Skeletal muscle metabolites in adult zebrafish treated with antimicrobials compared with untreated fish

Adult zebrafish were exposed via their water to penicillin, streptomycin, kanamycin, ampicillin and amphotericin B to deplete the gut microbiota. Controls were kept in autoclaved water alone. Trunk skeletal muscle was analysed by HILIC LC-MS in negative ion mode.

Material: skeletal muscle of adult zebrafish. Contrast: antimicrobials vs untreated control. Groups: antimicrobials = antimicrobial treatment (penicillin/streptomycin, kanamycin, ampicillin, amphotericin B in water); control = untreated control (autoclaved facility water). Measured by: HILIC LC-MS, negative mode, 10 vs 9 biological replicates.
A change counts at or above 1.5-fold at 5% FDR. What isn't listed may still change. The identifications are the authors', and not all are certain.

Of 134 compounds tested, 3 were higher and 5 lower in “antimicrobials” than in “control”.

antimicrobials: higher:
N-Formylmethionine: 4.8-fold, 10/10 agree; IMP: 2.2-fold, 9/10 agree; S-Adenosylhomocysteine: 1.7-fold, 10/10 agree.

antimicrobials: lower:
2-Methylpropanal: 2.9-fold, 10/10 agree; Proline: 2.3-fold, 10/10 agree; N-Acetylphenylalanine: 1.9-fold, 10/10 agree; 2-Hydroxy-4-(methylthio)butyric acid: 1.9-fold, 10/10 agree; Isoleucine: 1.5-fold, 10/10 agree.

N-formylmethionine, IMP and S-adenosylhomocysteine are higher in treated muscle, while proline, N-acetylphenylalanine and isoleucine are lower.